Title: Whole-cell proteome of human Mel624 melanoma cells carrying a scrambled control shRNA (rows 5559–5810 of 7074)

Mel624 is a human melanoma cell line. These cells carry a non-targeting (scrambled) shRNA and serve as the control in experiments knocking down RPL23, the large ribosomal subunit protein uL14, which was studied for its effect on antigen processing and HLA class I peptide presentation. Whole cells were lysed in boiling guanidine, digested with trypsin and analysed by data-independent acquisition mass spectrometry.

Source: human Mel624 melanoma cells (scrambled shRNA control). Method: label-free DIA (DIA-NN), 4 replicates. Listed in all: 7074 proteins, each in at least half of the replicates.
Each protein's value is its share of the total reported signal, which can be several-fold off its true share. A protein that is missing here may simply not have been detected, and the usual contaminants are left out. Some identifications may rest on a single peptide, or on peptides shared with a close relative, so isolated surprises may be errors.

gene	protein_id	description	abundance (ppm)
ARHGAP21	Q5T5U3	Rho GTPase-activating protein 21	5.1
SPAST	Q9UBP0	Spastin	5.1
C1orf52	Q8N6N3	UPF0690 protein C1orf52	5.1
ZNF2	Q9BSG1	Zinc finger protein 2	5.1
SNUPN	O95149	Snurportin-1	5.1
KAT6A	Q92794	Histone acetyltransferase KAT6A	5.1
LGALS8	O00214	Galectin-8	5.1
LSM14B	Q9BX40	Protein LSM14 homolog B	5.1
SPATS2L	Q9NUQ6	SPATS2-like protein	5
BRWD1	Q9NSI6	Bromodomain and WD repeat-containing protein 1	5
COL11A1	P12107	Collagen alpha-1(XI) chain	5
MFSD10	Q14728	Major facilitator superfamily domain-containing protein 10	5
SLC30A6	Q6NXT4	Zinc transporter 6	5
ALDH1A3	P47895	Retinaldehyde dehydrogenase 3	5
GGPS1	O95749	Geranylgeranyl pyrophosphate synthase	5
DNLZ	Q5SXM8	DNL-type zinc finger protein	5
CDCA2	Q69YH5	Cell division cycle-associated protein 2	5
NISCH	Q9Y2I1	Nischarin	5
AMOTL1	Q8IY63	Angiomotin-like protein 1	5
AK6	Q9Y3D8	Adenylate kinase isoenzyme 6	5
ANKRD44	Q8N8A2	Serine/threonine-protein phosphatase 6 regulatory ankyrin repeat subunit B	5
IDI1	Q13907	Isopentenyl-diphosphate Delta-isomerase 1	5
DDHD2	O94830	Triacylglycerol hydrolase DDHD2	5
SHFL	Q9NUL5	Shiftless antiviral inhibitor of ribosomal frameshifting protein	5
TNFAIP3	P21580	Tumor necrosis factor alpha-induced protein 3	5
FAM219A	Q8IW50	Protein FAM219A	5
ASL	P04424	Argininosuccinate lyase	5
STK35	Q8TDR2	Serine/threonine-protein kinase 35	5
SNX15	Q9NRS6	Sorting nexin-15	5
TTI1	O43156	TELO2-interacting protein 1 homolog	5
RBPJ	Q06330	Recombining binding protein suppressor of hairless	5
AFTPH	Q6ULP2	Aftiphilin	4.9
HMCES	Q96FZ2	Abasic site processing protein HMCES	4.9
RBFA	Q8N0V3	Putative ribosome-binding factor A, mitochondrial	4.9
FBXO45	P0C2W1	F-box/SPRY domain-containing protein 1	4.9
ATR	Q13535	Serine/threonine-protein kinase ATR	4.9
CEP78	Q5JTW2	Centrosomal protein of 78 kDa	4.9
MINDY2	Q8NBR6	Ubiquitin carboxyl-terminal hydrolase MINDY-2	4.9
SPC24	Q8NBT2	Kinetochore protein Spc24	4.9
SNX19	Q92543	Sorting nexin-19	4.9
UBR3	Q6ZT12	E3 ubiquitin-protein ligase UBR3	4.9
DENND10	Q8TCE6	DENN domain-containing protein 10	4.9
AFF1	P51825	AF4/FMR2 family member 1	4.9
RAF1	P04049	RAF proto-oncogene serine/threonine-protein kinase	4.9
OCRL	Q01968	Inositol polyphosphate 5-phosphatase OCRL	4.9
SYNRG	Q9UMZ2	Synergin gamma	4.9
NT5DC1	Q5TFE4	5'-nucleotidase domain-containing protein 1	4.9
NUDT4	Q9NZJ9	Diphosphoinositol polyphosphate phosphohydrolase 2	4.9
SRA1	Q9HD15	Steroid receptor RNA activator 1	4.9
EGR1	P18146	Early growth response protein 1	4.9
SMG5	Q9UPR3	Nonsense-mediated mRNA decay factor SMG5	4.9
MBD4	O95243	Methyl-CpG-binding domain protein 4	4.9
GMPR2	Q9P2T1	GMP reductase 2	4.9
LENG1	Q96BZ8	Leukocyte receptor cluster member 1	4.9
PPP1R35	Q8TAP8	Protein phosphatase 1 regulatory subunit 35	4.8
MCRIP2	Q9BUT9	MAPK regulated corepressor interacting protein 2	4.8
C1GALT1	Q9NS00	Glycoprotein-N-acetylgalactosamine 3-beta-galactosyltransferase 1	4.8
GPATCH11	Q8N954	G patch domain-containing protein 11	4.8
TBCE	Q15813	Tubulin-specific chaperone E	4.8
ARVCF	O00192	Splicing regulator ARVCF	4.8
CAV2	P51636	Caveolin-2	4.8
LIPT2	A6NK58	Octanoyl-[acyl-carrier-protein]:protein N-octanoyltransferase LIPT2, mitochondrial	4.8
ZNF581	Q9P0T4	Zinc finger protein 581	4.8
PEX6	Q13608	Peroxisomal ATPase PEX6	4.8
KCTD18	Q6PI47	BTB/POZ domain-containing protein KCTD18	4.8
SATB2	Q9UPW6	DNA-binding protein SATB2	4.8
ZNF146	Q15072	Zinc finger protein OZF	4.8
DIAPH2	O60879	Protein diaphanous homolog 2	4.8
SEC24D	O94855	Protein transport protein Sec24D	4.8
CAMSAP2	Q08AD1	Calmodulin-regulated spectrin-associated protein 2	4.8
TOM1L2	Q6ZVM7	TOM1-like protein 2	4.8
KRIT1	O00522	Krev interaction trapped protein 1	4.8
STARD3	Q14849	StAR-related lipid transfer protein 3	4.8
SETD3	Q86TU7	Actin-histidine N-methyltransferase	4.8
ZBTB1	Q9Y2K1	Zinc finger and BTB domain-containing protein 1	4.8
MGMT	P16455	Methylated-DNA--protein-cysteine methyltransferase	4.8
AVEN	Q9NQS1	Cell death regulator Aven	4.8
MLYCD	O95822	Malonyl-CoA decarboxylase, mitochondrial	4.8
AP5S1	Q9NUS5	AP-5 complex subunit sigma-1	4.7
MGST3	O14880	Glutathione S-transferase 3, mitochondrial	4.7
UBXN6	Q9BZV1	UBX domain-containing protein 6	4.7
TCF25	Q9BQ70	Ribosome quality control complex subunit TCF25	4.7
TNRC6A	Q8NDV7	Trinucleotide repeat-containing gene 6A protein	4.7
HEXIM2	Q96MH2	Protein HEXIM2	4.7
LRRC8C	Q8TDW0	Volume-regulated anion channel subunit LRRC8C	4.7
OSBPL5	Q9H0X9	Oxysterol-binding protein-related protein 5	4.7
KCTD3	Q9Y597	BTB/POZ domain-containing protein KCTD3	4.7
OTUD4	Q01804	OTU domain-containing protein 4	4.7
LYPD1	Q8N2G4	Ly6/PLAUR domain-containing protein 1	4.7
SGCE	O43556	Epsilon-sarcoglycan	4.7
MAN2B2	Q9Y2E5	Epididymis-specific alpha-mannosidase	4.7
PHF8	Q9UPP1	Histone lysine demethylase PHF8	4.7
CD99L2	Q8TCZ2	CD99 antigen-like protein 2	4.7
PAFAH2	Q99487	Platelet-activating factor acetylhydrolase 2, cytoplasmic	4.7
PTPMT1	Q8WUK0	Phosphatidylglycerophosphatase and protein-tyrosine phosphatase 1	4.7
KCTD5	Q9NXV2	BTB/POZ domain-containing protein KCTD5	4.7
LIG4	P49917	DNA ligase 4	4.7
TMC6	Q7Z403	Transmembrane channel-like protein 6	4.7
TSPAN10	Q9H1Z9	Tetraspanin-10	4.7
ARB2A	Q8WUF8	Cotranscriptional regulator ARB2A	4.7
DNAJC25	Q9H1X3	DnaJ homolog subfamily C member 25	4.7
C11orf54	Q9H0W9	Ester hydrolase C11orf54	4.7
NAA38	Q9BRA0	N-alpha-acetyltransferase 38, NatC auxiliary subunit	4.7
C2CD6	Q53TS8	Cation channel sperm-associated targeting subunit tau	4.7
METTL3	Q86U44	N(6)-adenosine-methyltransferase catalytic subunit METTL3	4.6
ZKSCAN8	Q15776	Zinc finger protein with KRAB and SCAN domains 8	4.6
SECISBP2	Q96T21	Selenocysteine insertion sequence-binding protein 2	4.6
KDM5C	P41229	Lysine-specific demethylase 5C	4.6
THAP12	O43422	52 kDa repressor of the inhibitor of the protein kinase	4.6
TMED8	Q6PL24	Protein TMED8	4.6
BCR/ABR	P11274	Breakpoint cluster region protein	4.6
LTN1	O94822	E3 ubiquitin-protein ligase listerin	4.6
USP22	Q9UPT9	Ubiquitin carboxyl-terminal hydrolase 22	4.6
SLC38A10	Q9HBR0	Solute carrier family 38 member 10	4.6
SLC25A16	P16260	Solute carrier family 25 member 16	4.6
TRIM26	Q12899	Tripartite motif-containing protein 26	4.6
METTL17	Q9H7H0	Ribosome assembly protein METTL17, mitochondrial	4.6
C15orf39	Q6ZRI6	Uncharacterized protein C15orf39	4.6
SSR3	Q9UNL2	Translocon-associated protein subunit gamma	4.6
ZMYND11	Q15326	Zinc finger MYND domain-containing protein 11	4.6
ALS2	Q96Q42	Alsin	4.6
USP4/USP15	Q13107	Ubiquitin carboxyl-terminal hydrolase 4	4.6
TMEM65	Q6PI78	Transmembrane protein 65	4.6
JPH1	Q9HDC5	Junctophilin-1	4.6
NFYA	P23511	Nuclear transcription factor Y subunit alpha	4.6
TFDP1	Q14186	Transcription factor Dp-1	4.6
RMI1	Q9H9A7	RecQ-mediated genome instability protein 1	4.6
USP30	Q70CQ3	Ubiquitin carboxyl-terminal hydrolase 30	4.6
SCYL2	Q6P3W7	SCY1-like protein 2	4.6
UBR2	Q8IWV8	E3 ubiquitin-protein ligase UBR2	4.6
TRIM38	O00635	E3 ubiquitin-protein ligase TRIM38	4.6
RYBP	Q8N488	RING1 and YY1-binding protein	4.6
PTPRG	P23470	Receptor-type tyrosine-protein phosphatase gamma	4.6
VCPIP1	Q96JH7	Deubiquitinating protein VCPIP1	4.6
ITM2C	Q9NQX7	Integral membrane protein 2C	4.6
ARMC9	Q7Z3E5	LisH domain-containing protein ARMC9	4.6
SAAL1	Q96ER3	Protein SAAL1	4.6
LAGE3	Q14657	EKC/KEOPS complex subunit LAGE3	4.5
POU2F1	P14859	POU domain, class 2, transcription factor 1	4.5
HDAC4	P56524	Histone deacetylase 4	4.5
SLC16A7	O60669	Monocarboxylate transporter 2	4.5
RASAL2	Q9UJF2	Ras GTPase-activating protein nGAP	4.5
PAIP2	Q9BPZ3	Polyadenylate-binding protein-interacting protein 2	4.5
PKMYT1	Q99640	Membrane-associated tyrosine- and threonine-specific cdc2-inhibitory kinase	4.5
PDK1	Q15118	[Pyruvate dehydrogenase (acetyl-transferring)] kinase isozyme 1, mitochondrial	4.5
RAB30	Q15771	Ras-related protein Rab-30	4.5
FSCN1	Q16658	Fascin	4.5
RNF214	Q8ND24	RING finger protein 214	4.5
PAX3	P23760	Paired box protein Pax-3	4.5
CDK11A	Q9UQ88	Cyclin-dependent kinase 11A	4.5
FRYL	O94915	Protein furry homolog-like	4.5
MEIS3P1/MEIS1/MEIS2/…	A6NDR6	Putative homeobox protein Meis3-like 1	4.5
YTHDC2	Q9H6S0	3'-5' RNA helicase YTHDC2	4.5
BNIP3	Q12983	BCL2/adenovirus E1B 19 kDa protein-interacting protein 3	4.5
MED31	Q9Y3C7	Mediator of RNA polymerase II transcription subunit 31	4.5
EIF4ENIF1	Q9NRA8	Eukaryotic translation initiation factor 4E transporter	4.5
EFL1	Q7Z2Z2	Elongation factor-like GTPase 1	4.5
MBOAT1	Q6ZNC8	Membrane-bound glycerophospholipid O-acyltransferase 1	4.5
TBPL1	P62380	TATA box-binding protein-like 1	4.5
GNPNAT1	Q96EK6	Glucosamine 6-phosphate N-acetyltransferase	4.5
INPP4B	O15327	Inositol polyphosphate 4-phosphatase type II	4.5
INO80D	Q53TQ3	INO80 complex subunit D	4.5
PCGF3	Q3KNV8	Polycomb group RING finger protein 3	4.5
KIF14	Q15058	Kinesin-like protein KIF14	4.5
TBC1D2B	Q9UPU7	TBC1 domain family member 2B	4.5
SLC7A6	Q92536	Y+L amino acid transporter 2	4.5
SPPL2B	Q8TCT7	Signal peptide peptidase-like 2B	4.4
ANAPC10	Q9UM13	Anaphase-promoting complex subunit 10	4.4
ATE1	O95260	Arginyl-tRNA--protein transferase 1	4.4
SGO2	Q562F6	Shugoshin 2	4.4
GEMIN4	P57678	Gem-associated protein 4	4.4
PDZD11	Q5EBL8	PDZ domain-containing protein 11	4.4
MRTFB	Q9ULH7	Myocardin-related transcription factor B	4.4
N4BP1	O75113	NEDD4-binding protein 1	4.4
HEBP2	Q9Y5Z4	Heme-binding protein 2	4.4
TOM1L1	O75674	TOM1-like protein 1	4.4
MTO1	Q9Y2Z2	5-taurinomethyluridine-[tRNA] synthase subunit MTO1, mitochondrial	4.4
DNAJC21	Q5F1R6	DnaJ homolog subfamily C member 21	4.4
MYD88	Q99836	Myeloid differentiation primary response protein MyD88	4.4
TRAFD1	O14545	TRAF-type zinc finger domain-containing protein 1	4.4
BTBD2	Q9BX70	BTB/POZ domain-containing protein 2	4.4
ANKRD28	O15084	Serine/threonine-protein phosphatase 6 regulatory ankyrin repeat subunit A	4.4
LDB2/LDB1	O43679	LIM domain-binding protein 2	4.4
MTMR10	Q9NXD2	Myotubularin-related protein 10	4.4
TADA1	Q96BN2	Transcriptional adapter 1	4.4
TGFBR3	Q03167	Transforming growth factor beta receptor type 3	4.4
MKLN1	Q9UL63	Muskelin	4.4
TENT2	Q6PIY7	Poly(A) RNA polymerase GLD2	4.4
METTL16	Q86W50	RNA N(6)-adenosine-methyltransferase METTL16	4.4
WDR76	Q9H967	WD repeat-containing protein 76	4.4
RNF31	Q96EP0	E3 ubiquitin-protein ligase RNF31	4.4
XYLB	O75191	Xylulose kinase	4.4
BCL10	O95999	B-cell lymphoma/leukemia 10	4.4
E2F3	O00716	Transcription factor E2F3	4.4
ASAP1	Q9ULH1	Arf-GAP with SH3 domain, ANK repeat and PH domain-containing protein 1	4.4
C18orf32	Q8TCD1	UPF0729 protein C18orf32	4.4
OAS3	Q9Y6K5	2'-5'-oligoadenylate synthase 3	4.4
RAD51AP1	Q96B01	RAD51-associated protein 1	4.4
SLC38A2	Q96QD8	Sodium-coupled neutral amino acid symporter 2	4.4
FRMD4A	Q9P2Q2	FERM domain-containing protein 4A	4.3
C2CD5	Q86YS7	C2 domain-containing protein 5	4.3
L3HYPDH	Q96EM0	Trans-3-hydroxy-L-proline dehydratase	4.3
RFX3	P48380	Transcription factor RFX3	4.3
ANKRD13A	Q8IZ07	Ankyrin repeat domain-containing protein 13A	4.3
DENND4C	Q5VZ89	DENN domain-containing protein 4C	4.3
PARVB	Q9HBI1	Beta-parvin	4.3
MTRF1	O75570	Peptide chain release factor 1, mitochondrial	4.3
MATN2	O00339	Matrilin-2	4.3
CD200	P41217	OX-2 membrane glycoprotein	4.3
PPP1R11	O60927	E3 ubiquitin-protein ligase PPP1R11	4.3
ORC1	Q13415	Origin recognition complex subunit 1	4.3
CHMP4A	Q9BY43	Charged multivesicular body protein 4a	4.3
MCM10	Q7L590	Protein MCM10 homolog	4.3
MMP2	P08253	72 kDa type IV collagenase	4.3
AP5B1	Q2VPB7	AP-5 complex subunit beta-1	4.3
RPS6KA4	O75676	Ribosomal protein S6 kinase alpha-4	4.3
SHPK	Q9UHJ6	Sedoheptulokinase	4.3
RPP14	O95059	Ribonuclease P protein subunit p14	4.3
GPR89A/GPR89B	B7ZAQ6	Golgi pH regulator A	4.3
POLE	Q07864	DNA polymerase epsilon catalytic subunit A	4.3
DDAH1/DDAH2	O94760	N(G),N(G)-dimethylarginine dimethylaminohydrolase 1	4.3
IP6K1	Q92551	Inositol hexakisphosphate kinase 1	4.3
SOX13	Q9UN79	Transcription factor SOX-13	4.3
TRIT1	Q9H3H1	tRNA dimethylallyltransferase	4.3
MPLKIP	Q8TAP9	M-phase-specific PLK1-interacting protein	4.3
KNSTRN	Q9Y448	Small kinetochore-associated protein	4.3
SIPA1L2	Q9P2F8	Signal-induced proliferation-associated 1-like protein 2	4.3
CRTC1	Q6UUV9	CREB-regulated transcription coactivator 1	4.3
POLR2J	P52435	DNA-directed RNA polymerase II subunit RPB11-a	4.3
ERBB2	P04626	Receptor tyrosine-protein kinase erbB-2	4.3
KDM2B	Q8NHM5	Lysine-specific demethylase 2B	4.3
PALB2	Q86YC2	Partner and localizer of BRCA2	4.3
ALKBH1	Q13686	Nucleic acid dioxygenase ALKBH1	4.3
TYK2	P29597	Non-receptor tyrosine-protein kinase TYK2	4.2
LMBRD1	Q9NUN5	Lysosomal cobalamin transport escort protein LMBD1	4.2
PEX5	P50542	Peroxisomal targeting signal 1 receptor	4.2
BRAP	Q7Z569	BRCA1-associated protein	4.2
CEP192	Q8TEP8	Centrosomal protein of 192 kDa	4.2
NFX1	Q12986	Transcriptional repressor NF-X1	4.2
COX15	Q7KZN9	Heme A synthase COX15	4.2
TDP2	O95551	Tyrosyl-DNA phosphodiesterase 2	4.2
PRR3	P79522	Proline-rich protein 3	4.2
EYA3	Q99504	Protein phosphatase EYA3	4.2
CAMK4	Q16566	Calcium/calmodulin-dependent protein kinase type IV	4.2
NSD1	Q96L73	Histone-lysine N-methyltransferase, H3 lysine-36 specific	4.2
TRIM41	Q8WV44	E3 ubiquitin-protein ligase TRIM41	4.2
CARMIL1	Q5VZK9	F-actin-uncapping protein LRRC16A	4.2
HTT	P42858	Huntingtin	4.2
SETD7	Q8WTS6	Histone-lysine N-methyltransferase SETD7	4.2
SREBF1	P36956	Sterol regulatory element-binding protein 1	4.2
WASHC5	Q12768	WASH complex subunit 5	4.2
BCOR	Q6W2J9	BCL-6 corepressor	4.2